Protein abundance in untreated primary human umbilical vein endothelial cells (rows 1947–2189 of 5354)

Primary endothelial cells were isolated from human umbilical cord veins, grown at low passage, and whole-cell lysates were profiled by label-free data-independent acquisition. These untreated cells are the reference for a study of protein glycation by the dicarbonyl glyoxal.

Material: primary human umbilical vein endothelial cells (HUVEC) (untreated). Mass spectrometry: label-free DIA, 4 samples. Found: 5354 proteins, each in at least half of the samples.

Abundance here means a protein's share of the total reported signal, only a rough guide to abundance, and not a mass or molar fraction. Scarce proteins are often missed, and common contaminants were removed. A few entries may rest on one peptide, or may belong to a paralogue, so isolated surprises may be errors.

| rank | gene | accession | protein | amount (ppm) |
| --- | --- | --- | --- | --- |
| 1947 | STAU1 | O95793 | Double-stranded RNA-binding protein Staufen homolog 1 | 84 |
| 1948 | MTREX | P42285 | Exosome RNA helicase MTR4 | 84 |
| 1949 | DPH5 | Q9H2P9 | Diphthine methyl ester synthase | 84 |
| 1950 | CYRIB | Q9NUQ9 | CYFIP-related Rac1 interactor B | 84 |
| 1951 | EXOC8 | Q8IYI6 | Exocyst complex component 8 | 84 |
| 1952 | RAB8A | P61006 | Ras-related protein Rab-8A | 84 |
| 1953 | PREP | P48147 | Prolyl endopeptidase | 84 |
| 1954 | CAMK2G | Q13555 | Calcium/calmodulin-dependent protein kinase type II subunit gamma | 83 |
| 1955 | INTS1 | Q8N201 | Integrator complex subunit 1 | 83 |
| 1956 | NXN | Q6DKJ4 | Nucleoredoxin | 83 |
| 1957 | MAN2B1 | O00754 | Lysosomal alpha-mannosidase | 83 |
| 1958 | ADAM10 | O14672 | Disintegrin and metalloproteinase domain-containing protein 10 | 83 |
| 1959 | CDC73 | Q6P1J9 | Parafibromin | 83 |
| 1960 | NDUFA2 | O43678 | NADH dehydrogenase [ubiquinone] 1 alpha subcomplex subunit 2 | 83 |
| 1961 | NUP188 | Q5SRE5 | Nucleoporin NUP188 | 83 |
| 1962 | EBP | Q15125 | 3-beta-hydroxysteroid-Delta(8),Delta(7)-isomerase | 83 |
| 1963 | WDR74 | Q6RFH5 | WD repeat-containing protein 74 | 83 |
| 1964 | CFAP44 | Q96MT7 | Cilia- and flagella-associated protein 44 | 83 |
| 1965 | IGF2R | P11717 | Cation-independent mannose-6-phosphate receptor | 83 |
| 1966 | MAP2K2 | P36507 | Dual specificity mitogen-activated protein kinase kinase 2 | 83 |
| 1967 | DDX47 | Q9H0S4 | Probable ATP-dependent RNA helicase DDX47 | 83 |
| 1968 | REEP5 | Q00765 | Receptor expression-enhancing protein 5 | 83 |
| 1969 | SUMO2 | P61956 | Small ubiquitin-related modifier 2 | 83 |
| 1970 | ETHE1 | O95571 | Persulfide dioxygenase ETHE1, mitochondrial | 83 |
| 1971 | ACAA1 | P09110 | 3-ketoacyl-CoA thiolase, peroxisomal | 83 |
| 1972 | PRPF40A | O75400 | Pre-mRNA-processing factor 40 homolog A | 83 |
| 1973 | MMUT | P22033 | Methylmalonyl-CoA mutase, mitochondrial | 83 |
| 1974 | UBA3 | Q8TBC4 | NEDD8-activating enzyme E1 catalytic subunit | 83 |
| 1975 | H3-3A | P84243 | Histone H3.3 | 83 |
| 1976 | TUBG1 | P23258 | Tubulin gamma-1 chain | 82 |
| 1977 | UBE2E2 | Q96LR5 | Ubiquitin-conjugating enzyme E2 E2 | 82 |
| 1978 | SHANK3 | Q9BYB0 | SH3 and multiple ankyrin repeat domains protein 3 | 82 |
| 1979 | OSTC | Q9NRP0 | Oligosaccharyltransferase complex subunit OSTC | 82 |
| 1980 | SH3PXD2B | A1X283 | SH3 and PX domain-containing protein 2B | 82 |
| 1981 | CDIPT | O14735 | CDP-diacylglycerol--inositol 3-phosphatidyltransferase | 82 |
| 1982 | NDRG4 | Q9ULP0 | Protein NDRG4 | 82 |
| 1983 | SLC16A1 | P53985 | Monocarboxylate transporter 1 | 82 |
| 1984 | PFDN1 | O60925 | Prefoldin subunit 1 | 82 |
| 1985 | FKBP11 | Q9NYL4 | Peptidyl-prolyl cis-trans isomerase FKBP11 | 82 |
| 1986 | HYPK | Q9NX55 | Huntingtin-interacting protein K | 82 |
| 1987 | UBXN4 | Q92575 | UBX domain-containing protein 4 | 82 |
| 1988 | LRRCC1 | Q9C099 | Leucine-rich repeat and coiled-coil domain-containing protein 1 | 82 |
| 1989 | RAB32 | Q13637 | Ras-related protein Rab-32 | 82 |
| 1990 | COPS3 | Q9UNS2 | COP9 signalosome complex subunit 3 | 82 |
| 1991 | RPL37A | P61513 | Large ribosomal subunit protein eL43 | 82 |
| 1992 | MMRN1 | Q13201 | Multimerin-1 | 82 |
| 1993 | KNTC1 | P50748 | Kinetochore-associated protein 1 | 82 |
| 1994 | IK | Q13123 | Protein Red | 82 |
| 1995 | UCHL5 | Q9Y5K5 | Ubiquitin carboxyl-terminal hydrolase isozyme L5 | 82 |
| 1996 | PDCD10 | Q9BUL8 | Programmed cell death protein 10 | 82 |
| 1997 | PLCB3 | Q01970 | 1-phosphatidylinositol 4,5-bisphosphate phosphodiesterase beta-3 | 82 |
| 1998 | GPR89A/GPR89B | B7ZAQ6 | Golgi pH regulator A | 82 |
| 1999 | QRSL1 | Q9H0R6 | Glutamyl-tRNA(Gln) amidotransferase subunit A, mitochondrial | 81 |
| 2000 | ANKLE2 | Q86XL3 | Ankyrin repeat and LEM domain-containing protein 2 | 81 |
| 2001 | SRSF11 | Q05519 | Serine/arginine-rich splicing factor 11 | 81 |
| 2002 | SRPRA | P08240 | Signal recognition particle receptor subunit alpha | 81 |
| 2003 | SMARCC2 | Q8TAQ2 | SWI/SNF complex subunit SMARCC2 | 81 |
| 2004 | FECH | P22830 | Ferrochelatase, mitochondrial | 81 |
| 2005 | PPIH | O43447 | Peptidyl-prolyl cis-trans isomerase H | 81 |
| 2006 | SENP3 | Q9H4L4 | Sentrin-specific protease 3 | 81 |
| 2007 | RPRD2 | Q5VT52 | Regulation of nuclear pre-mRNA domain-containing protein 2 | 81 |
| 2008 | POLR2B | P30876 | DNA-directed RNA polymerase II subunit RPB2 | 81 |
| 2009 | GIGYF2 | Q6Y7W6 | GRB10-interacting GYF protein 2 | 81 |
| 2010 | P3H3 | Q8IVL6 | Prolyl 3-hydroxylase 3 | 80 |
| 2011 | TMED4 | Q7Z7H5 | Transmembrane emp24 domain-containing protein 4 | 80 |
| 2012 | STAT3 | P40763 | Signal transducer and activator of transcription 3 | 80 |
| 2013 | FERMT2 | Q96AC1 | Fermitin family homolog 2 | 80 |
| 2014 | CPD | O75976 | Carboxypeptidase D | 80 |
| 2015 | GSS | P48637 | Glutathione synthetase | 80 |
| 2016 | ENTPD1 | P49961 | Ectonucleoside triphosphate diphosphohydrolase 1 | 80 |
| 2017 | TRIM32 | Q13049 | E3 ubiquitin-protein ligase TRIM32 | 80 |
| 2018 | GTPBP4 | Q9BZE4 | GTP-binding protein 4 | 80 |
| 2019 | RAB21 | Q9UL25 | Ras-related protein Rab-21 | 80 |
| 2020 | FTH1 | P02794 | Ferritin heavy chain | 80 |
| 2021 | ELOC | Q15369 | Elongin-C | 80 |
| 2022 | NAA25 | Q14CX7 | N-alpha-acetyltransferase 25, NatB auxiliary subunit | 80 |
| 2023 | AGK | Q53H12 | Acylglycerol kinase, mitochondrial | 80 |
| 2024 | PTGIS | Q16647 | Prostacyclin synthase | 80 |
| 2025 | APLP2 | Q06481 | Amyloid beta precursor like protein 2 | 79 |
| 2026 | FAM184B | Q9ULE4 | Protein FAM184B | 79 |
| 2027 | SNRNP40 | Q96DI7 | U5 small nuclear ribonucleoprotein 40 kDa protein | 79 |
| 2028 | SYNE1 | Q8NF91 | Nesprin-1 | 79 |
| 2029 | CHCHD3 | Q9NX63 | MICOS complex subunit MIC19 | 79 |
| 2030 | TIAL1 | Q01085 | Nucleolysin TIAR | 79 |
| 2031 | SSR3 | Q9UNL2 | Translocon-associated protein subunit gamma | 79 |
| 2032 | MCM7 | P33993 | DNA replication licensing factor MCM7 | 78 |
| 2033 | RANBP3 | Q9H6Z4 | Ran-binding protein 3 | 78 |
| 2034 | MYO6 | Q9UM54 | Unconventional myosin-VI | 78 |
| 2035 | THUMPD1 | Q9NXG2 | THUMP domain-containing protein 1 | 78 |
| 2036 | MYO1D | O94832 | Unconventional myosin-Id | 78 |
| 2037 | ASPH | Q12797 | Aspartyl/asparaginyl beta-hydroxylase | 78 |
| 2038 | TRIOBP | Q9H2D6 | TRIO and F-actin-binding protein | 78 |
| 2039 | GOLGA4 | Q13439 | Golgin subfamily A member 4 | 78 |
| 2040 | FIP1L1 | Q6UN15 | Pre-mRNA 3'-end-processing factor FIP1 | 78 |
| 2041 | YES1 | P07947 | Tyrosine-protein kinase Yes | 78 |
| 2042 | ST7 | Q9NRC1 | Suppressor of tumorigenicity 7 protein | 78 |
| 2043 | MANSC1 | Q9H8J5 | MANSC domain-containing protein 1 | 78 |
| 2044 | FRYL | O94915 | Protein furry homolog-like | 77 |
| 2045 | XRN2 | Q9H0D6 | 5'-3' exoribonuclease 2 | 77 |
| 2046 | LSM1 | O15116 | U6 snRNA-associated Sm-like protein LSm1 | 77 |
| 2047 | AAK1 | Q2M2I8 | AP2-associated protein kinase 1 | 77 |
| 2048 | FKBP9 | O95302 | Peptidyl-prolyl cis-trans isomerase FKBP9 | 77 |
| 2049 | PTK2 | Q05397 | Focal adhesion kinase 1 | 77 |
| 2050 | NFU1 | Q9UMS0 | NFU1 iron-sulfur cluster scaffold homolog, mitochondrial | 77 |
| 2051 | ATXN10 | Q9UBB4 | Ataxin-10 | 77 |
| 2052 | EPM2AIP1 | Q7L775 | EPM2A-interacting protein 1 | 77 |
| 2053 | THOC2 | Q8NI27 | THO complex subunit 2 | 77 |
| 2054 | RAC2 | P15153 | Ras-related C3 botulinum toxin substrate 2 | 77 |
| 2055 | GNPNAT1 | Q96EK6 | Glucosamine 6-phosphate N-acetyltransferase | 77 |
| 2056 | NAA50 | Q9GZZ1 | N-alpha-acetyltransferase 50 | 77 |
| 2057 | HUWE1 | Q7Z6Z7 | E3 ubiquitin-protein ligase HUWE1 | 77 |
| 2058 | HSPG2 | P98160 | Basement membrane-specific heparan sulfate proteoglycan core protein | 77 |
| 2059 | NEK7 | Q8TDX7 | Serine/threonine-protein kinase Nek7 | 77 |
| 2060 | PVR | P15151 | Poliovirus receptor | 77 |
| 2061 | RABEP1 | Q15276 | Rab GTPase-binding effector protein 1 | 77 |
| 2062 | PRP4K | Q13523 | Serine/threonine-protein kinase PRP4 homolog | 77 |
| 2063 | NDUFB8 | O95169 | NADH dehydrogenase [ubiquinone] 1 beta subcomplex subunit 8, mitochondrial | 77 |
| 2064 | FOXRED1 | Q96CU9 | FAD-dependent oxidoreductase domain-containing protein 1 | 76 |
| 2065 | APAF1 | O14727 | Apoptotic protease-activating factor 1 | 76 |
| 2066 | UFC1 | Q9Y3C8 | Ubiquitin-fold modifier-conjugating enzyme 1 | 76 |
| 2067 | TMOD1 | P28289 | Tropomodulin-1 | 76 |
| 2068 | PSMG2 | Q969U7 | Proteasome assembly chaperone 2 | 76 |
| 2069 | USP9X | Q93008 | Ubiquitin carboxyl-terminal hydrolase 9X | 76 |
| 2070 | FANCI | Q9NVI1 | Fanconi anemia group I protein | 76 |
| 2071 | COPS8 | Q99627 | COP9 signalosome complex subunit 8 | 76 |
| 2072 | RRS1 | Q15050 | Ribosome biogenesis regulatory protein homolog | 76 |
| 2073 | SART3 | Q15020 | Spliceosome associated factor 3, U4/U6 recycling protein | 76 |
| 2074 | ASAP2 | O43150 | Arf-GAP with SH3 domain, ANK repeat and PH domain-containing protein 2 | 76 |
| 2075 | POFUT1 | Q9H488 | GDP-fucose protein O-fucosyltransferase 1 | 76 |
| 2076 | PYCARD | Q9ULZ3 | Apoptosis-associated speck-like protein containing a CARD | 76 |
| 2077 | TCEA1 | P23193 | Transcription elongation factor A protein 1 | 76 |
| 2078 | PCYOX1 | Q9UHG3 | Prenylcysteine oxidase 1 | 76 |
| 2079 | TST | Q16762 | Thiosulfate sulfurtransferase | 76 |
| 2080 | PGP | A6NDG6 | Glycerol-3-phosphate phosphatase | 76 |
| 2081 | NUP98 | P52948 | Nuclear pore complex protein Nup98-Nup96 | 76 |
| 2082 | ABLIM1 | O14639 | Actin-binding LIM protein 1 | 76 |
| 2083 | WDR44 | Q5JSH3 | WD repeat-containing protein 44 | 76 |
| 2084 | RTCA | O00442 | RNA 3'-terminal phosphate cyclase | 76 |
| 2085 | GEMIN4 | P57678 | Gem-associated protein 4 | 75 |
| 2086 | CPSF7 | Q8N684 | Cleavage and polyadenylation specificity factor subunit 7 | 75 |
| 2087 | PIGS | Q96S52 | GPI-anchor transamidase component PIGS | 75 |
| 2088 | GMPPA | Q96IJ6 | Mannose-1-phosphate guanylyltransferase regulatory subunit alpha | 75 |
| 2089 | SAMHD1 | Q9Y3Z3 | Deoxynucleoside triphosphate triphosphohydrolase SAMHD1 | 75 |
| 2090 | WRNIP1 | Q96S55 | ATPase WRNIP1 | 75 |
| 2091 | VIRMA | Q69YN4 | Protein virilizer homolog | 75 |
| 2092 | TOM1 | O60784 | Target of Myb1 membrane trafficking protein | 75 |
| 2093 | PSMD9 | O00233 | 26S proteasome non-ATPase regulatory subunit 9 | 75 |
| 2094 | ACAA2 | P42765 | 3-ketoacyl-CoA thiolase, mitochondrial | 75 |
| 2095 | SPTB | P11277 | Spectrin beta chain, erythrocytic | 75 |
| 2096 | GNAI3 | P08754 | Guanine nucleotide-binding protein G(i) subunit alpha-3 | 75 |
| 2097 | BDH2 | Q9BUT1 | Dehydrogenase/reductase SDR family member 6 | 75 |
| 2098 | DNAJC7 | Q99615 | DnaJ homolog subfamily C member 7 | 75 |
| 2099 | MAVS | Q7Z434 | Mitochondrial antiviral-signaling protein | 75 |
| 2100 | BPGM | P07738 | Bisphosphoglycerate mutase | 75 |
| 2101 | UTP15 | Q8TED0 | U3 small nucleolar RNA-associated protein 15 homolog | 75 |
| 2102 | POLR2H | P52434 | DNA-directed RNA polymerases I, II, and III subunit RPABC3 | 75 |
| 2103 | PALLD | Q8WX93 | Palladin | 75 |
| 2104 | AP1G1 | O43747 | AP-1 complex subunit gamma-1 | 75 |
| 2105 | CMC1 | Q7Z7K0 | COX assembly mitochondrial protein homolog | 75 |
| 2106 | NUP62 | P37198 | Nuclear pore glycoprotein p62 | 75 |
| 2107 | XRN1 | Q8IZH2 | 5'-3' exoribonuclease 1 | 74 |
| 2108 | FADS2 | O95864 | Acyl-CoA 6-desaturase | 74 |
| 2109 | RMDN1 | Q96DB5 | Regulator of microtubule dynamics protein 1 | 74 |
| 2110 | NUP155 | O75694 | Nuclear pore complex protein Nup155 | 74 |
| 2111 | MRPL37 | Q9BZE1 | Large ribosomal subunit protein mL37 | 74 |
| 2112 | ARAP3 | Q8WWN8 | Arf-GAP with Rho-GAP domain, ANK repeat and PH domain-containing protein 3 | 74 |
| 2113 | PDE12 | Q6L8Q7 | 2',5'-phosphodiesterase 12 | 74 |
| 2114 | STING1 | Q86WV6 | Stimulator of interferon genes protein | 74 |
| 2115 | ALG9 | Q9H6U8 | Alpha-1,2-mannosyltransferase ALG9 | 74 |
| 2116 | ARL8A | Q96BM9 | ADP-ribosylation factor-like protein 8A | 74 |
| 2117 | TIMM44 | O43615 | Mitochondrial import inner membrane translocase subunit TIM44 | 74 |
| 2118 | IST1 | P53990 | IST1 homolog | 74 |
| 2119 | HOMER3 | Q9NSC5 | Homer protein homolog 3 | 74 |
| 2120 | ADK | P55263 | Adenosine kinase | 74 |
| 2121 | KIF11 | P52732 | Kinesin-like protein KIF11 | 74 |
| 2122 | BCAT2 | O15382 | Branched-chain-amino-acid aminotransferase, mitochondrial | 73 |
| 2123 | MRPS5 | P82675 | Small ribosomal subunit protein uS5m | 73 |
| 2124 | PRPS2 | P11908 | Ribose-phosphate pyrophosphokinase 2 | 73 |
| 2125 | KIF1B | O60333 | Kinesin-like protein KIF1B | 73 |
| 2126 | NDUFA12 | Q9UI09 | NADH dehydrogenase [ubiquinone] 1 alpha subcomplex subunit 12 | 73 |
| 2127 | HAT1 | O14929 | Histone acetyltransferase type B catalytic subunit | 73 |
| 2128 | TMEM214 | Q6NUQ4 | Transmembrane protein 214 | 73 |
| 2129 | TIPRL | O75663 | TIP41-like protein | 73 |
| 2130 | WFS1 | O76024 | Wolframin | 73 |
| 2131 | PRORP | O15091 | Mitochondrial ribonuclease P catalytic subunit | 73 |
| 2132 | DUSP3 | P51452 | Dual specificity protein phosphatase 3 | 73 |
| 2133 | KTN1 | Q86UP2 | Kinectin | 73 |
| 2134 | RPA2 | P15927 | Replication protein A 32 kDa subunit | 73 |
| 2135 | GOLGB1 | Q14789 | Golgin subfamily B member 1 | 73 |
| 2136 | PRPF3 | O43395 | U4/U6 small nuclear ribonucleoprotein Prp3 | 73 |
| 2137 | CAST | P20810 | Calpastatin | 73 |
| 2138 | CHLSN | Q9BRJ6 | Protein cholesin | 73 |
| 2139 | UMPS | P11172 | Uridine 5'-monophosphate synthase | 72 |
| 2140 | CFL2 | Q9Y281 | Cofilin-2 | 72 |
| 2141 | CDK5RAP3 | Q96JB5 | CDK5 regulatory subunit-associated protein 3 | 72 |
| 2142 | SORD | Q00796 | Sorbitol dehydrogenase | 72 |
| 2143 | PICALM | Q13492 | Phosphatidylinositol-binding clathrin assembly protein | 72 |
| 2144 | XPO7 | Q9UIA9 | Exportin-7 | 72 |
| 2145 | WDR18 | Q9BV38 | WD repeat-containing protein 18 | 72 |
| 2146 | CRYZ | Q08257 | Quinone oxidoreductase | 72 |
| 2147 | GPX4 | P36969 | Phospholipid hydroperoxide glutathione peroxidase GPX4 | 72 |
| 2148 | DNAJA3 | Q96EY1 | DnaJ homolog subfamily A member 3, mitochondrial | 72 |
| 2149 | SELENOH | Q8IZQ5 | Selenoprotein H | 72 |
| 2150 | LSM12 | Q3MHD2 | Protein LSM12 | 72 |
| 2151 | SIPA1 | Q96FS4 | Signal-induced proliferation-associated protein 1 | 72 |
| 2152 | JAK1 | P23458 | Tyrosine-protein kinase JAK1 | 72 |
| 2153 | ACSL4 | O60488 | Long-chain-fatty-acid--CoA ligase 4 | 72 |
| 2154 | ME2 | P23368 | NAD-dependent malic enzyme, mitochondrial | 72 |
| 2155 | NDUFB3 | O43676 | NADH dehydrogenase [ubiquinone] 1 beta subcomplex subunit 3 | 72 |
| 2156 | DENR | O43583 | Density-regulated protein | 72 |
| 2157 | PSIP1 | O75475 | PC4 and SFRS1-interacting protein | 72 |
| 2158 | RINT1 | Q6NUQ1 | RAD50-interacting protein 1 | 72 |
| 2159 | UBE2Z | Q9H832 | Ubiquitin-conjugating enzyme E2 Z | 72 |
| 2160 | ATG3 | Q9NT62 | Ubiquitin-like-conjugating enzyme ATG3 | 72 |
| 2161 | NELFE | P18615 | Negative elongation factor E | 72 |
| 2162 | GOLT1B | Q9Y3E0 | Vesicle transport protein GOT1B | 72 |
| 2163 | ATL2 | Q8NHH9 | Atlastin-2 | 71 |
| 2164 | DRG2 | P55039 | Developmentally-regulated GTP-binding protein 2 | 71 |
| 2165 | YTHDF2 | Q9Y5A9 | YTH domain-containing family protein 2 | 71 |
| 2166 | MRPL45 | Q9BRJ2 | Large ribosomal subunit protein mL45 | 71 |
| 2167 | VBP1 | P61758 | Prefoldin subunit 3 | 71 |
| 2168 | TMA7 | Q9Y2S6 | Translation machinery-associated protein 7 | 71 |
| 2169 | MTCH1 | Q9NZJ7 | Mitochondrial carrier homolog 1 | 71 |
| 2170 | IDUA | P35475 | Alpha-L-iduronidase | 71 |
| 2171 | NDC80 | O14777 | Kinetochore protein NDC80 homolog | 71 |
| 2172 | GIMAP1 | Q8WWP7 | GTPase IMAP family member 1 | 71 |
| 2173 | EXOC7 | Q9UPT5 | Exocyst complex component 7 | 71 |
| 2174 | EMC2 | Q15006 | ER membrane protein complex subunit 2 | 71 |
| 2175 | LUC7L3 | O95232 | Luc7-like protein 3 | 71 |
| 2176 | AP3S1 | Q92572 | AP-3 complex subunit sigma-1 | 71 |
| 2177 | SLC25A1 | P53007 | Tricarboxylate transport protein, mitochondrial | 71 |
| 2178 | ATP11A | P98196 | Phospholipid-transporting ATPase IH | 71 |
| 2179 | PPP4C | P60510 | Serine/threonine-protein phosphatase 4 catalytic subunit | 71 |
| 2180 | MYG1 | Q9HB07 | MYG1 exonuclease | 71 |
| 2181 | RAB5B | P61020 | Ras-related protein Rab-5B | 70 |
| 2182 | CTDP1 | Q9Y5B0 | RNA polymerase II subunit A C-terminal domain phosphatase | 70 |
| 2183 | CARD8 | Q9Y2G2 | Caspase recruitment domain-containing protein 8 | 70 |
| 2184 | USP10 | Q14694 | Ubiquitin carboxyl-terminal hydrolase 10 | 70 |
| 2185 | CMAS | Q8NFW8 | N-acylneuraminate cytidylyltransferase | 70 |
| 2186 | PNPO | Q9NVS9 | Pyridoxine-5'-phosphate oxidase | 70 |
| 2187 | SPARC | P09486 | SPARC | 70 |
| 2188 | CCAR2 | Q8N163 | Cell cycle and apoptosis regulator protein 2 | 70 |
| 2189 | TAOK2 | Q9UL54 | Serine/threonine-protein kinase TAO2 | 70 |